# T-box brain protein 1 (Tbr1) in Mus musculus

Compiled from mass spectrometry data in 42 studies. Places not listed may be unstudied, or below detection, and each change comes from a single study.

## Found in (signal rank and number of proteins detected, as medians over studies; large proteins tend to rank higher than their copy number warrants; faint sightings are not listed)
* embryonic cerebral cortex  rank 1200 of 6200 (2 studies, 890 to 1400)
* neocortex  rank 1500 of 5100 (1 study)
* cortical neurons (Mus musculus with West Nile virus)  rank 1600 of 4800 (1 study)
* cortical cultures  rank 750 of 1100 (1 study)
* forebrain excitatory neurons  rank 1900 of 4700 (1 study)
* cortical neurons  rank 2700 of 6200 (4 studies, 1400 to 3900)
* cerebral cortex  rank 3000 of 6600 (9 studies, middle half 2700 to 3100)
* prefrontal cortex  rank 3000 of 6200 (3 studies, 2900 to 3300)
* dentate gyrus  rank 2800 of 4700 (1 study)
* corpus callosum  rank 2900 of 4500 (1 study)
* brain  rank 4100 of 6600 (13 studies, middle half 2600 to 4600)
* hippocampus  rank 4300 of 7500 (4 studies, 3700 to 5500)
* primary neurons  rank 5500 of 9200 (1 study)
* liver  rank 6700 of 11000 (1 study)
* kidney  rank 7100 of 11000 (1 study)

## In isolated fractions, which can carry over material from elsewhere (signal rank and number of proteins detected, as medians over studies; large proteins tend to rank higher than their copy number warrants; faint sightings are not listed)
* brain, pericentric heterochromatin  rank 650 of 2800 (1 study)

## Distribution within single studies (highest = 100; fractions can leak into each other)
* brain 100, liver 32, kidney 27
* fractions of neural stem cells: nucleus 100, whole 87, cytosol 41
* frontal cortex 100, hippocampus 39, olfactory bulb 37, septum 22, down to striatum 19

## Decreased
* NMDA-induced chemical LTD vs untreated — primary cortical neurons cultured from E16.5 C57BL/6 mouse embryos — 1.5-fold (n=4)

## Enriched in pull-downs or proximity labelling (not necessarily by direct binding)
* PSD95 turboID vs no turboID — streptavidin pull-downs of biotinylated proteins from mouse cortical neurons — 8.2-fold (n=2)
* PSD-targeted TurboID vs cytoplasmic TurboID — streptavidin pull-downs from somatosensory cortex of Tlx3-Cre mice (layer 5 IT neurons) — 2.6-fold (n=3)

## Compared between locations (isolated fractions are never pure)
* brain capillary fraction vs whole brain lysate — Mus musculus — 2.4-fold higher (n=4)
* cerebellum vs frontal cortex — Mus musculus — quantified only in Frontal cortex (n=8)
* kidney vs brain — Mus musculus — 3.8-fold lower (n=2)
* liver vs brain — Mus musculus — 3.1-fold lower (n=2)
* nucleus vs cytosol — mouse neural stem cells — 2.4-fold higher (n=4)

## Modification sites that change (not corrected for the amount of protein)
* S640 phosphorylation (Q64336): pilocarpine-induced status epilepticus vs mock treatment, both 24 h after, diazepam given to both — hippocampus of adult male C57BL/6N mice — 1.3-fold lower (n=4)